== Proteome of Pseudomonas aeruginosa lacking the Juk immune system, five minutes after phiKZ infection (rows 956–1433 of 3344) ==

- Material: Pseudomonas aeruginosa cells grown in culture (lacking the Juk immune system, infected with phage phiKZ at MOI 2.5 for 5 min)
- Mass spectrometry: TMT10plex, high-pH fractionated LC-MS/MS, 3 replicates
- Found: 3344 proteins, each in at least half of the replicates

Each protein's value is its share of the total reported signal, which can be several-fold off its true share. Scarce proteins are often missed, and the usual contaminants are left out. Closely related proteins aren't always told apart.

956. putP, Sodium/proline symporter | 120 ppm
957. PA5445, Probable coenzyme A transferase | 120 ppm
958. Q8SDF2, PHIKZ010 | 120 ppm
959. folE1, GTP cyclohydrolase 1 1 | 120 ppm
960. PA3675, DUF4197 domain-containing protein | 120 ppm
961. mpl, UDP-N-acetylmuramate--L-alanyl-gamma-D-glutamyl-meso-2,6-diaminoheptandioate ligase | 120 ppm
962. bamE, Outer membrane protein assembly factor BamE | 120 ppm
963. rmlC, dTDP-4-dehydrorhamnose 3,5-epimerase | 120 ppm
964. PA0040, POTRA domain-containing protein | 120 ppm
965. PA1127, Probable oxidoreductase | 120 ppm
966. dctP, C4-dicarboxylate-binding periplasmic protein DctP | 120 ppm
967. fliG, Flagellar motor switch protein FliG | 120 ppm
968. darP, Dual-action ribosomal maturation protein DarP | 120 ppm
969. pqsC, 2-heptyl-4(1H)-quinolone synthase subunit PqsC | 110 ppm
970. PA1837, Oxidoreductase | 110 ppm
971. PA1623, Glutathione S-transferase | 110 ppm
972. ratA, Ribosome association toxin RatA | 110 ppm
973. PA0449, HotDog ACOT-type domain-containing protein | 110 ppm
974. PA4157, Probable transcriptional regulator | 110 ppm
975. Q8SD72, PHIKZ090 | 110 ppm
976. apeB, Probable M18 family aminopeptidase 2 | 110 ppm
977. dapE, Succinyl-diaminopimelate desuccinylase | 110 ppm
978. infA, Translation initiation factor IF-1 | 110 ppm
979. PA2630, JmjC domain-containing protein | 110 ppm
980. aruG, Arginine N-succinyltransferase subunit beta | 110 ppm
981. sbcC, Nuclease SbcCD subunit C | 110 ppm
982. truD, tRNA pseudouridine synthase D | 110 ppm
983. speD, S-adenosylmethionine decarboxylase proenzyme | 110 ppm
984. amgR, DNA-binding dual transcriptional regulator OmpR | 110 ppm
985. trxB1, Thioredoxin reductase | 110 ppm
986. lpxD, UDP-3-O-acylglucosamine N-acyltransferase | 110 ppm
987. PA3173, Probable short-chain dehydrogenase | 110 ppm
988. liuD, Methylcrotonyl-CoA carboxylase, alpha-subunit (Biotin-containing) | 110 ppm
989. PA2040, Probable glutamine synthetase | 110 ppm
990. mliC, Membrane-bound lysozyme inhibitor of C-type lysozyme | 110 ppm
991. hisH2, Imidazole glycerol phosphate synthase subunit HisH 2 | 110 ppm
992. tse5, Toxin protein Tse5 | 110 ppm
993. Q8SDE5, PHIKZ017 | 110 ppm
994. PA5152, Probable ATP-binding component of ABC transporter | 110 ppm
995. astD, N-succinylglutamate 5-semialdehyde dehydrogenase | 110 ppm
996. PA3081, DUF1329 domain-containing protein | 110 ppm
997. mmsB, 3-hydroxyisobutyrate dehydrogenase | 110 ppm
998. ppkA, Non-specific serine/threonine protein kinase | 110 ppm
999. moaB2, Molybdenum cofactor biosynthesis protein B | 110 ppm
1000. pncB2, Nicotinate phosphoribosyltransferase 2 | 110 ppm
1001. leuB, 3-isopropylmalate dehydrogenase | 110 ppm
1002. PA5519, HotDog ACOT-type domain-containing protein | 110 ppm
1003. cysA, Sulfate/thiosulfate import ATP-binding protein CysA | 110 ppm
1004. argB, Acetylglutamate kinase | 110 ppm
1005. PA4998, Toluene tolerance protein | 110 ppm
1006. mrcB, Penicillin-binding protein 1B | 110 ppm
1007. PA3967, Globin | 110 ppm
1008. PA0950, Arsenate reductase | 110 ppm
1009. PA0758, HDOD domain-containing protein | 110 ppm
1010. qor, Quinone oxidoreductase | 110 ppm
1011. potA2, Spermidine/putrescine import ATP-binding protein PotA 2 | 110 ppm
1012. dhcB, 3-oxoadipate CoA-transferase | 110 ppm
1013. phhB, Pterin-4-alpha-carbinolamine dehydratase | 110 ppm
1014. amiE, Aliphatic amidase | 110 ppm
1015. sbcB, Exodeoxyribonuclease I | 110 ppm
1016. PA2540, Alpha/beta fold hydrolase | 110 ppm
1017. ddlB, D-alanine--D-alanine ligase B | 110 ppm
1018. ftnA, Bacterial ferritin | 110 ppm
1019. fruI, Phosphoenolpyruvate--protein phosphotransferase | 110 ppm
1020. wbpJ, Probable glycosyl transferase WbpJ | 110 ppm
1021. spuE, Spermidine-binding periplasmic protein SpuE | 110 ppm
1022. cheZ, Protein phosphatase CheZ | 110 ppm
1023. PA2843, Phospho-2-dehydro-3-deoxyheptonate aldolase | 110 ppm
1024. PA3031, Lipoprotein | 110 ppm
1025. PA2204, Probable binding protein component of ABC transporter | 100 ppm
1026. plsB, Glycerol-3-phosphate acyltransferase | 100 ppm
1027. hemE, Uroporphyrinogen decarboxylase | 100 ppm
1028. PA5303, RidA family protein | 100 ppm
1029. PA5080, Proline iminopeptidase | 100 ppm
1030. PA5001, Glycosyltransferase | 100 ppm
1031. PA3836, ABC transporter substrate-binding protein | 100 ppm
1032. PA4369, LemA family protein | 100 ppm
1033. hupA, DNA-binding protein HU-alpha | 100 ppm
1034. PA2988, Lipoprotein-releasing system permease protein | 100 ppm
1035. PA4392, DNA_binding_1 domain-containing protein | 100 ppm
1036. Q8SCN2, PHIKZ280 | 100 ppm
1037. cti, Cis/trans isomerase | 100 ppm
1038. pilN, Type IV pilus inner membrane component PilN | 100 ppm
1039. PA2959, Hydrolase TatD | 100 ppm
1040. waaG, UDP-glucose:(Heptosyl) LPS alpha 1,3-glucosyltransferase WaaG | 100 ppm
1041. PA5507, Isochorismatase domain-containing protein | 100 ppm
1042. gltD, Glutamate synthase small chain | 100 ppm
1043. PA3170, Amidohydro-rel domain-containing protein | 100 ppm
1044. minC, Probable septum site-determining protein MinC | 100 ppm
1045. nuh, Nonspecific ribonucleoside hydrolase | 100 ppm
1046. PA2537, Probable acyltransferase | 100 ppm
1047. mscL, Large-conductance mechanosensitive channel | 100 ppm
1048. rsmH, Ribosomal RNA small subunit methyltransferase H | 100 ppm
1049. cheB1, Protein-glutamate methylesterase/protein-glutamine glutaminase 1 | 100 ppm
1050. trmD, tRNA (guanine-N(1)-)-methyltransferase | 100 ppm
1051. Q8SCX6, PHIKZ186 | 100 ppm
1052. rsmB, Ribosomal RNA small subunit methyltransferase B | 100 ppm
1053. pchB, Isochorismate pyruvate lyase | 100 ppm
1054. phoU, Phosphate-specific transport system accessory protein PhoU homolog | 100 ppm
1055. selU, tRNA 2-selenouridine synthase | 100 ppm
1056. PA5136, Glycosyl hydrolase | 100 ppm
1057. phzS, 5-methylphenazine-1-carboxylate 1-monooxygenase | 99 ppm
1058. L7T4A8, PHIKZ185.1 | 99 ppm
1059. phzB2, Phenazine biosynthesis protein PhzB2 | 99 ppm
1060. mcpB, Methyl-accepting chemotaxis protein McpB | 99 ppm
1061. migA, Alpha-1,6-rhamnosyltransferase MigA | 99 ppm
1062. hflD, High frequency lysogenization protein HflD homolog | 99 ppm
1063. wzz, O-antigen chain length regulator | 99 ppm
1064. PA1009, Glycine cleavage system transcriptional repressor | 99 ppm
1065. nadC, Nicotinate-nucleotide pyrophosphorylase [carboxylating] | 99 ppm
1066. recQ, DNA helicase | 99 ppm
1067. PA0011, Probable 2-OH-lauroyltransferase | 98 ppm
1068. mltG, Endolytic murein transglycosylase | 98 ppm
1069. PA0759, Folate-binding protein YgfZ | 98 ppm
1070. hemA, Glutamyl-tRNA reductase | 97 ppm
1071. PA1171, Probable transglycolase | 97 ppm
1072. ispH, 4-hydroxy-3-methylbut-2-enyl diphosphate reductase | 97 ppm
1073. fliF, Flagellar M-ring protein | 97 ppm
1074. PA3538, Probable ATP-binding component of ABC transporter | 96 ppm
1075. trmB, tRNA (guanine-N(7)-)-methyltransferase | 96 ppm
1076. minE, Cell division topological specificity factor | 96 ppm
1077. PA2352, Probable glycerophosphoryl diester phosphodiesterase | 96 ppm
1078. recB, RecBCD enzyme subunit RecB | 95 ppm
1079. lrp, Leucine-responsive regulatory protein | 95 ppm
1080. ccmE, Cytochrome c-type biogenesis protein CcmE | 95 ppm
1081. PA4278, SPOR domain-containing protein | 94 ppm
1082. lptC, Lipopolysaccharide export system protein LptC | 94 ppm
1083. PA0757, Sensor protein QseC | 94 ppm
1084. PA4872, Oxaloacetate decarboxylase | 94 ppm
1085. cheY, Chemotaxis protein CheY | 94 ppm
1086. PA5006, Serine/threonine protein kinase | 94 ppm
1087. nrdR, Transcriptional repressor NrdR | 94 ppm
1088. bioA, Adenosylmethionine-8-amino-7-oxononanoate aminotransferase | 94 ppm
1089. PA3768, Probable metallo-oxidoreductase | 93 ppm
1090. PA1768, Zn_protease domain-containing protein | 93 ppm
1091. PA0122, Aegerolysin | 93 ppm
1092. gatC, Glutamyl-tRNA(Gln) amidotransferase subunit C | 93 ppm
1093. trpD, Anthranilate phosphoribosyltransferase | 93 ppm
1094. engB, Probable GTP-binding protein EngB | 92 ppm
1095. PA4851, Znf/thioredoxin_put domain-containing protein | 92 ppm
1096. PA1014, Probable glycosyl transferase | 92 ppm
1097. PA0148, Adenine deaminase | 92 ppm
1098. pyrF, Orotidine 5'-phosphate decarboxylase | 92 ppm
1099. gbt, Glycine betaine transmethylase | 92 ppm
1100. fruR, Fructose transport system repressor FruR | 91 ppm
1101. kefB, Glutathione-regulated potassium-efflux system protein KefB | 91 ppm
1102. mltD, Membrane-bound lytic murein transglycosylase D | 91 ppm
1103. Q8SCM1, PHIKZ291 | 91 ppm
1104. PA2552, Probable acyl-CoA dehydrogenase | 91 ppm
1105. PA3020, Probable soluble lytic transglycosylase | 91 ppm
1106. PA3848, C4-dicarboxylate ABC transporter substrate-binding protein | 91 ppm
1107. Q8SD00, PHIKZ162 | 91 ppm
1108. metXS, Homoserine O-succinyltransferase | 91 ppm
1109. sdhC, Succinate dehydrogenase cytochrome b556 subunit | 91 ppm
1110. PA4722, Aminotransferase | 91 ppm
1111. PA3798, Probable aminotransferase | 90 ppm
1112. PA1304, Probable oligopeptidase | 90 ppm
1113. lptA, 1-acyl-sn-glycerol-3-phosphate acyltransferase | 90 ppm
1114. amiB, N-acetylmuramoyl-L-alanine amidase | 90 ppm
1115. Q8SCX7, PHIKZ185 | 90 ppm
1116. fabI, Enoyl-[acyl-carrier-protein] reductase [NADH] FabI | 90 ppm
1117. pcm, Protein-L-isoaspartate O-methyltransferase | 89 ppm
1118. estA, Esterase EstA | 89 ppm
1119. PA1789, Usp domain-containing protein | 89 ppm
1120. gmhA, Phosphoheptose isomerase | 88 ppm
1121. hfq, RNA-binding protein Hfq | 88 ppm
1122. PA3187, Probable ATP-binding component of ABC transporter | 88 ppm
1123. PA4222, Probable ATP-binding component of ABC transporter | 88 ppm
1124. PA4465, Nucleotide-binding protein PA4465 | 88 ppm
1125. PA0949, NAD(P)H dehydrogenase (quinone) | 88 ppm
1126. PA4619, Probable c-type cytochrome | 88 ppm
1127. PA4616, Probable c4-dicarboxylate-binding protein | 87 ppm
1128. PA4360, Chromosome partition protein Smc | 87 ppm
1129. Q8SDA4, PHIKZ058 | 86 ppm
1130. Q8SCR3, PHIKZ249 | 86 ppm
1131. PA2588, Probable transcriptional regulator | 86 ppm
1132. PA3124, Probable transcriptional regulator | 86 ppm
1133. mgtE, Magnesium transporter MgtE | 86 ppm
1134. Q8SCX3, PHIKZ189 | 86 ppm
1135. rmuC, DNA recombination protein RmuC homolog | 86 ppm
1136. PA1654, Probable aminotransferase | 86 ppm
1137. argF, Ornithine carbamoyltransferase, anabolic | 86 ppm
1138. PA5061, Poly(3-hydroxyalkanoate) granule-associated protein PhaI | 86 ppm
1139. mnmC, tRNA 5-methylaminomethyl-2-thiouridine biosynthesis bifunctional protein MnmC | 85 ppm
1140. mifR, MifR | 85 ppm
1141. Q8SD57, PHIKZ105 | 85 ppm
1142. tatA, Sec-independent protein translocase protein TatA | 85 ppm
1143. PA2613, Replication-associated recombination protein A | 85 ppm
1144. atuF, Geranyl-CoA carboxylase, alpha-subunit (Biotin-containing) | 85 ppm
1145. kynU, Kynureninase | 85 ppm
1146. mnmE, tRNA modification GTPase MnmE | 85 ppm
1147. Q8SCV6, PHIKZ206 | 85 ppm
1148. L7SZ14, PHIKZ107.1 | 85 ppm
1149. Q8SDF6, PHIKZ006 | 84 ppm
1150. PA3694, Lipoprotein | 84 ppm
1151. Q8SD23, PHIKZ139 | 84 ppm
1152. Q8SDC5, PHIKZ037 | 84 ppm
1153. PA3329, Condensation domain-containing protein | 84 ppm
1154. Q8SDB9, PHIKZ043 | 84 ppm
1155. ftsX, Cell division protein FtsX | 84 ppm
1156. PA0269, CMD domain-containing protein | 84 ppm
1157. PA1821, Probable enoyl-CoA hydratase/isomerase | 83 ppm
1158. codA, Cytosine deaminase | 83 ppm
1159. ruvB, Holliday junction branch migration complex subunit RuvB | 83 ppm
1160. mreC, Cell shape-determining protein MreC | 83 ppm
1161. PA3208, Putative NAD(P)H nitroreductase | 82 ppm
1162. PA1495, Metal-dependent HD superfamily phosphohydrolase | 82 ppm
1163. fumC1, Fumarate hydratase class II 1 | 82 ppm
1164. PA5422, Putative glucose-6-phosphate 1-epimerase | 82 ppm
1165. PA3785, Copper resistance protein CopZ | 82 ppm
1166. PA3614, MBL fold metallo-hydrolase | 82 ppm
1167. algB, Alginate biosynthesis transcriptional regulatory protein AlgB | 82 ppm
1168. PA5139, PBPb domain-containing protein | 81 ppm
1169. Q8SCN8, PHIKZ274 | 81 ppm
1170. cysH, Adenosine 5'-phosphosulfate reductase | 81 ppm
1171. PA2957, Probable transcriptional regulator | 81 ppm
1172. fpvA, Ferripyoverdine receptor | 81 ppm
1173. cysG, Siroheme synthase | 81 ppm
1174. PA0156, Probable Resistance-Nodulation-Cell Division (RND) efflux membrane fusion protein | 80 ppm
1175. cobJ, Precorrin-3 methylase CobJ | 80 ppm
1176. PA4308, AAA domain-containing protein | 80 ppm
1177. nrdJa, Vitamin B12-dependent ribonucleotide reductase | 80 ppm
1178. Q8SD55, PHIKZ107 | 80 ppm
1179. PA3453, UPF0502 protein PA3453 | 80 ppm
1180. PA3327, Probable non-ribosomal peptide synthetase | 79 ppm
1181. gmd, GDP-mannose 4,6-dehydratase | 79 ppm
1182. aroQ1, 3-dehydroquinate dehydratase 1 | 79 ppm
1183. PA2812, Probable ATP-binding component of ABC transporter | 79 ppm
1184. hisF2, Putative imidazole glycerol phosphate synthase subunit hisF2 | 79 ppm
1185. PA4017, Oxidoreductase | 79 ppm
1186. PA1601, Probable aldehyde dehydrogenase | 79 ppm
1187. cmoA, Carboxy-S-adenosyl-L-methionine synthase | 79 ppm
1188. PA3352, Flagellar biosynthesis protein FlgN | 79 ppm
1189. PA1579, Uncharacterized protein PA1579 | 79 ppm
1190. Q8SDF3, PHIKZ009 | 79 ppm
1191. PA0329, UPF0339 protein PA0329 | 79 ppm
1192. PA2483, Bac_luciferase domain-containing protein | 79 ppm
1193. PA2528, Probable Resistance-Nodulation-Cell Division (RND) efflux membrane fusion protein | 78 ppm
1194. ilvH, Acetolactate synthase small subunit | 78 ppm
1195. fptA, Fe(3+)-pyochelin receptor | 78 ppm
1196. PA0318, FAA_hydrolase domain-containing protein | 78 ppm
1197. Q8SCM3, PHIKZ289 | 78 ppm
1198. PA0840, Probable oxidoreductase | 78 ppm
1199. PA1520, Probable transcriptional regulator | 78 ppm
1200. erdR, Response regulator ErdR | 78 ppm
1201. pqsD, Anthraniloyl-CoA anthraniloyltransferase | 78 ppm
1202. dsbE, Thiol:disulfide interchange protein DsbE | 78 ppm
1203. gmk, Guanylate kinase | 78 ppm
1204. algW, Probable periplasmic serine endoprotease DegP-like | 78 ppm
1205. oprC, Copper transport outer membrane porin OprC | 78 ppm
1206. eda, 2-dehydro-3-deoxy-phosphogluconate aldolase | 77 ppm
1207. PA5414, Lipoprotein | 77 ppm
1208. iscA, Iron-binding protein IscA | 77 ppm
1209. Q8SCR8, PHIKZ244 | 77 ppm
1210. hemN, Oxygen-independent coproporphyrinogen III oxidase | 77 ppm
1211. cbpD, Chitin-binding protein CbpD | 77 ppm
1212. fecA, Fe(III) dicitrate transport protein FecA | 77 ppm
1213. PA2871, Acyl-CoA thioesterase II | 77 ppm
1214. rnk, Nucleoside diphosphate kinase regulator | 77 ppm
1215. osmE, Osmotically inducible lipoprotein OsmE | 77 ppm
1216. PA5291, Probable choline transporter | 77 ppm
1217. lexA, LexA repressor | 76 ppm
1218. PA1677, Isochorismatase domain-containing protein | 76 ppm
1219. PA5176, Nudix hydrolase domain-containing protein | 76 ppm
1220. PA0659, DUF805 domain-containing protein | 76 ppm
1221. PA0078, OmpA-like domain-containing protein | 76 ppm
1222. PA1206, DUF1857 family protein | 76 ppm
1223. ribD, Riboflavin biosynthesis protein RibD | 76 ppm
1224. mraY, Phospho-N-acetylmuramoyl-pentapeptide-transferase | 76 ppm
1225. recC, RecBCD enzyme subunit RecC | 76 ppm
1226. PA4068, Probable epimerase | 76 ppm
1227. Q8SD50, PHIKZ112 | 76 ppm
1228. PA3723, Probable FMN oxidoreductase | 75 ppm
1229. PA1323, DUF883 domain-containing protein | 75 ppm
1230. thiD, Phosphomethylpyrimidine kinase | 75 ppm
1231. PA3356, GS catalytic domain-containing protein | 75 ppm
1232. PA0660, NMO domain-containing protein | 75 ppm
1233. PA2197, PKS_ER domain-containing protein | 75 ppm
1234. Q8SCY9, PHIKZ173 | 75 ppm
1235. PA2660, Patatin-like phospholipase family protein | 75 ppm
1236. leuC, 3-isopropylmalate dehydratase large subunit | 74 ppm
1237. Q8SCW1, PHIKZ201 | 74 ppm
1238. ung, Uracil-DNA glycosylase | 74 ppm
1239. ftsE, Cell division ATP-binding protein FtsE | 74 ppm
1240. rimM, Ribosome maturation factor RimM | 74 ppm
1241. PA3302, MaoC-like domain-containing protein | 74 ppm
1242. PA5475, Acetyltransferase PA5475 | 74 ppm
1243. PA1344, Probable short-chain dehydrogenase | 74 ppm
1244. PA1293, Str_synth domain-containing protein | 74 ppm
1245. PA0563, DUF805 domain-containing protein | 74 ppm
1246. PA4476, TIGR02099 family protein | 74 ppm
1247. nuoL, NADH-quinone oxidoreductase subunit L | 74 ppm
1248. wapR, Alpha-1,3-rhamnosyltransferase WapR | 73 ppm
1249. PA0314, L-cysteine transporter of ABC system FliY | 73 ppm
1250. orn, Oligoribonuclease | 73 ppm
1251. pbpA, Peptidoglycan D,D-transpeptidase MrdA | 73 ppm
1252. cyoB, Cytochrome bo(3) ubiquinol oxidase subunit 1 | 73 ppm
1253. PA3040, DUF883 domain-containing protein | 73 ppm
1254. PA2019, Resistance-Nodulation-Cell Division (RND) multidrug efflux membrane fusion protein | 73 ppm
1255. PA1005, Putative beta-barrel assembly-enhancing protease | 72 ppm
1256. PA3070, MoxR family ATPase | 72 ppm
1257. PA5340, Lipoprotein | 72 ppm
1258. fimW, Cyclic-di-GMP receptor FimW | 72 ppm
1259. PA2491, Probable oxidoreductase | 72 ppm
1260. rsmI, Ribosomal RNA small subunit methyltransferase I | 72 ppm
1261. murF, UDP-N-acetylmuramoyl-tripeptide--D-alanyl-D-alanine ligase | 72 ppm
1262. calB, Probable coniferyl aldehyde dehydrogenase | 72 ppm
1263. waaF, Heptosyltransferase II | 71 ppm
1264. PA0891, Peptidase M14 | 71 ppm
1265. PA4022, Probable aldehyde dehydrogenase | 71 ppm
1266. xerD, Tyrosine recombinase XerD | 71 ppm
1267. ubiJ, Ubiquinone biosynthesis accessory factor UbiJ | 71 ppm
1268. PA3093, CN hydrolase domain-containing protein | 71 ppm
1269. PA5181, Probable oxidoreductase | 71 ppm
1270. PA4928, UPF0313 protein PA4928 | 70 ppm
1271. wbpH, Probable glycosyltransferase WbpH | 70 ppm
1272. mltF, Membrane-bound lytic murein transglycosylase F | 70 ppm
1273. Q8SCM4, PHIKZ288 | 70 ppm
1274. dsdA, Probable D-serine dehydratase | 70 ppm
1275. PA4504, Probable permease of ABC transporter | 70 ppm
1276. Q8SDA7, PHIKZ055 | 70 ppm
1277. cysD, Sulfate adenylyltransferase subunit 2 | 70 ppm
1278. dauB, NAD(P)H-dependent anabolic L-arginine dehydrogenase DauB | 70 ppm
1279. liuB, Methylcrotonyl-CoA carboxylase, beta-subunit | 70 ppm
1280. dadX, Alanine racemase, catabolic | 70 ppm
1281. coaX, Type III pantothenate kinase | 69 ppm
1282. wbpK, Probable NAD-dependent epimerase/dehydratase WbpK | 69 ppm
1283. PA4642, Aminopeptidase N | 69 ppm
1284. soxA, Sarcosine oxidase alpha subunit | 69 ppm
1285. pdxB, Erythronate-4-phosphate dehydrogenase | 69 ppm
1286. PA0469, Protein phosphatase 2C domain-containing protein | 69 ppm
1287. fimU, Type II secretion system protein H | 69 ppm, detected in 2 of 3
1288. ihfA, Integration host factor subunit alpha | 69 ppm
1289. slyD, Peptidyl-prolyl cis-trans isomerase | 69 ppm
1290. lasI, Acyl-homoserine-lactone synthase | 69 ppm
1291. PA5438, Probable transcriptional regulator | 69 ppm
1292. PA4179, Probable porin | 69 ppm
1293. astE, Succinylglutamate desuccinylase | 69 ppm
1294. ntrC, DNA-binding transcriptional regulator NtrC | 68 ppm
1295. uppS, Ditrans,polycis-undecaprenyl-diphosphate synthase ((2E,6E)-farnesyl-diphosphate specific) | 68 ppm
1296. PA4564, CreA protein | 68 ppm
1297. cobI, Precorrin-2 C(20)-methyltransferase | 68 ppm
1298. PA1494, Mucoidy inhibitor A | 68 ppm
1299. ndh, NADH dehydrogenase | 68 ppm
1300. bioF, 8-amino-7-oxononanoate synthase | 68 ppm
1301. rsmA, Ribosomal RNA small subunit methyltransferase A | 68 ppm
1302. lolD, Lipoprotein-releasing system ATP-binding protein LolD | 68 ppm
1303. PA0071, FGE-sulfatase domain-containing protein | 67 ppm
1304. radA, DNA repair protein RadA | 67 ppm
1305. PA0157, Probable Resistance-Nodulation-Cell Division (RND) efflux membrane fusion protein | 67 ppm
1306. pilZ, Type 4 fimbrial biogenesis protein PilZ | 67 ppm
1307. atpB, ATP synthase subunit a | 67 ppm
1308. PA5362, HlyC/CorC family transporter | 67 ppm
1309. fliI, Flagellum-specific ATP synthase | 67 ppm
1310. PA4388, DUF2470 domain-containing protein | 66 ppm
1311. PA4456, Probable ATP-binding component of ABC transporter | 66 ppm
1312. pslD, PslD | 66 ppm
1313. lysP, Lysine-specific permease | 66 ppm
1314. PA0744, Probable enoyl-CoA hydratase/isomerase | 66 ppm
1315. xcpQ, Secretin XcpQ | 66 ppm
1316. PA0400, Probable cystathionine gamma-lyase | 66 ppm
1317. PA1015, Probable transcriptional regulator | 66 ppm
1318. rsmC, Ribosomal RNA small subunit methyltransferase C | 66 ppm
1319. dcd, dCTP deaminase | 66 ppm
1320. Q8SD05, PHIKZ157 | 66 ppm
1321. PA5343, Epimerase domain-containing protein | 65 ppm
1322. PA5301, Probable transcriptional regulator | 65 ppm
1323. PA0429, Glycosyl transferase | 65 ppm
1324. Q8SCT4, PHIKZ228 | 65 ppm
1325. PA2020, Probable transcriptional regulator | 65 ppm
1326. gloA, Lactoylglutathione lyase | 65 ppm
1327. PA5153, Amino acid (Lysine/arginine/ornithine/histidine/octopine) ABC transporter periplasmic binding protein | 65 ppm
1328. fliN, Flagellar motor switch protein FliN | 65 ppm
1329. PA4966, Phytase-like domain-containing protein | 65 ppm
1330. pheC, Cyclohexadienyl dehydratase | 64 ppm
1331. PA5074, Probable ATP-binding component of ABC transporter | 64 ppm
1332. PA4440, Thioesterase domain-containing protein | 64 ppm
1333. hemC, Porphobilinogen deaminase | 64 ppm
1334. Q8SDF4, PHIKZ008 | 64 ppm
1335. queC, 7-cyano-7-deazaguanine synthase | 64 ppm
1336. coaE, Dephospho-CoA kinase | 64 ppm
1337. ccoQ1, Cytochrome c oxidase, cbb3-type, CcoQ subunit | 64 ppm
1338. hitB, Iron (III)-transport system permease HitB | 64 ppm
1339. PA0848, Alkyl hydroperoxide reductase C | 64 ppm
1340. retS, Histidine kinase | 64 ppm
1341. PA4615, Ferredoxin--NADP(+) reductase | 64 ppm
1342. rlmE, Ribosomal RNA large subunit methyltransferase E | 64 ppm
1343. PA3922, Uncharacterized protein PA3922 | 63 ppm
1344. PA3256, Probable oxidoreductase | 63 ppm
1345. PA2820, DNA repair protein | 63 ppm
1346. Q8SCQ2, PHIKZ260 | 63 ppm
1347. rnd, Ribonuclease D | 63 ppm
1348. PA5008, Heptose kinase | 63 ppm
1349. PA4798, UPF0157 protein PA4798 | 63 ppm
1350. PA4684, DUF2336 domain-containing protein | 63 ppm
1351. PA0335, Histidinol-phosphatase | 62 ppm
1352. pchG, Pyochelin biosynthetic protein PchG | 62 ppm
1353. hmgA, Homogentisate 1,2-dioxygenase | 62 ppm
1354. PA4991, Probable FAD-dependent oxidoreductase PA4991 | 62 ppm
1355. PA3992, Lytic murein transglycosylase | 62 ppm
1356. PA4321, DUF4350 domain-containing protein | 62 ppm
1357. PA3691, DUF4398 domain-containing protein | 62 ppm
1358. proC, Pyrroline-5-carboxylate reductase | 62 ppm
1359. vgrG1a, Type VI secretion system spike protein VgrG1a | 61 ppm
1360. bkdA1, 2-oxoisovalerate dehydrogenase subunit alpha | 61 ppm
1361. PA5002, N-acetylglucosaminylphosphatidylinositol deacetylase | 61 ppm
1362. narG, Nitrate reductase (quinone) | 61 ppm
1363. rluC, Ribosomal large subunit pseudouridine synthase C | 61 ppm
1364. ldcA, Lysine decarboxylase LdcA | 61 ppm
1365. PA5148, Probable Fe(2+)-trafficking protein | 61 ppm
1366. PA1116, GntR family transcriptional regulator | 61 ppm
1367. nrdJb, ribonucleoside-diphosphate reductase | 61 ppm
1368. dinG, ATP-dependent DNA helicase DinG | 60 ppm
1369. PA5113, DUF3999 domain-containing protein | 60 ppm
1370. PA3202, YCII domain-containing protein | 60 ppm
1371. queF, NADPH-dependent 7-cyano-7-deazaguanine reductase | 60 ppm
1372. PA1926, YcaO domain-containing protein | 60 ppm
1373. folC, Dihydrofolate synthase/folylpolyglutamate synthase | 60 ppm
1374. Q8SD52, PHIKZ110 | 60 ppm
1375. pvdD, Pyoverdine synthetase D | 60 ppm
1376. hemH, Ferrochelatase | 60 ppm
1377. PA0494, Probable acyl-CoA carboxylase subunit | 60 ppm
1378. glk, Glucokinase | 60 ppm
1379. psrA, Transcriptional regulator PsrA | 60 ppm
1380. PA0394, Pyridoxal phosphate homeostasis protein | 60 ppm
1381. PA1615, Probable lipase | 60 ppm
1382. rlmD, 23S rRNA (uracil(1939)-C(5))-methyltransferase RlmD | 59 ppm
1383. PA1043, Collagen pro alpha-chain | 59 ppm
1384. PA3214, ABC_trans_aux domain-containing protein | 59 ppm
1385. ohr, Organic hydroperoxide resistance protein | 59 ppm
1386. queA, S-adenosylmethionine:tRNA ribosyltransferase-isomerase | 59 ppm
1387. PA3602, Glu_synthase domain-containing protein | 59 ppm
1388. moaC, Cyclic pyranopterin monophosphate synthase | 59 ppm
1389. sdhE, FAD assembly factor SdhE | 59 ppm
1390. dapF, Diaminopimelate epimerase | 59 ppm
1391. PA2554, Probable short-chain dehydrogenase | 59 ppm
1392. ilvA2, L-threonine dehydratase | 59 ppm
1393. Q8SDD4, PHIKZ028 | 59 ppm
1394. PA4873, Probable heat-shock protein | 59 ppm
1395. arcD, Arginine/ornithine antiporter | 58 ppm
1396. Q8SD16, PHIKZ146 | 58 ppm
1397. ppiC2, Peptidyl-prolyl cis-trans isomerase C2 | 58 ppm
1398. L7T496, PHIKZ109.1 | 58 ppm
1399. PA0388, DUF4426 domain-containing protein | 58 ppm
1400. PA3225, Probable transcriptional regulator | 58 ppm
1401. betA, Oxygen-dependent choline dehydrogenase | 58 ppm
1402. PA0968, 4HBT domain-containing protein | 58 ppm
1403. PA4697, DUF4124 domain-containing protein | 58 ppm
1404. PA4223, Probable ATP-binding component of ABC transporter | 58 ppm
1405. PA0507, Probable acyl-CoA dehydrogenase | 58 ppm
1406. ubiH, UbiH protein | 58 ppm
1407. PA4786, Probable short-chain dehydrogenase | 58 ppm
1408. PA5317, Probable binding protein component of ABC dipeptide transporter | 58 ppm
1409. sltB1, Soluble lytic transglycosylase B | 57 ppm
1410. PA2199, Probable dehydrogenase | 57 ppm
1411. PA3808, Uncharacterized protein PA3808 | 57 ppm
1412. inaA, InaA protein | 57 ppm
1413. Q8SCS4, PHIKZ238 | 57 ppm
1414. PA1769, Putative phosphoenolpyruvate synthase regulatory protein | 57 ppm
1415. pilU, Type IV pilus ATPase PilU | 57 ppm
1416. PA5190, Probable nitroreductase | 57 ppm
1417. cobH, Precorrin-8X methylmutase | 57 ppm
1418. PA2562, Regulator RcnB of Ni and Co efflux | 57 ppm
1419. PA1061, PALP domain-containing protein | 57 ppm
1420. tmk, Thymidylate kinase | 57 ppm
1421. PA0319, DNA-binding protein | 57 ppm
1422. lap, Aminopeptidase | 57 ppm
1423. PA0389, Methionine biosynthesis protein MetW | 56 ppm
1424. PA0542, DUF1090 domain-containing protein | 56 ppm
1425. PA2831, Peptidase_M14 domain-containing protein | 56 ppm
1426. ispA, Geranyltranstransferase | 56 ppm
1427. PA3205, LTXXQ domain protein | 56 ppm
1428. PA5138, PBPb domain-containing protein | 56 ppm
1429. PA3455, Polyphosphate:AMP phosphotransferase | 56 ppm
1430. pilO, Type IV pilus inner membrane component PilO | 56 ppm
1431. PA0663, Transmembrane protein | 56 ppm
1432. pilW, Type 4 fimbrial biogenesis protein PilW | 56 ppm
1433. PA4015, MaoC-like domain-containing protein | 56 ppm